Large ribosomal subunit protein uL16 (rplP) in Vibrio cholerae [Q9KNZ1]

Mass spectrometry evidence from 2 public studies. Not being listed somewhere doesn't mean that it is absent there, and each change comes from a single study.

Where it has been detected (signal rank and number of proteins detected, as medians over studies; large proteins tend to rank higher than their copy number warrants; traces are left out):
• cultured cells	#98 of 2200 (1 study)

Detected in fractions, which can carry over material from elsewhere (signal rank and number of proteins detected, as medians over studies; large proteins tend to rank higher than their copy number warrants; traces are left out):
• cultured cells, membranes	#370 of 1700 (1 study)

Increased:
• luxO and hapR double knockout vs luxO knockout [Vibrio cholerae cells]: 1.6× (n=4)

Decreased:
• rpoN knockout vs wild type [Vibrio cholerae cells]: 1.5× (n=4)
• luxO knockout vs wild type [Vibrio cholerae cells]: 1.6× (n=4)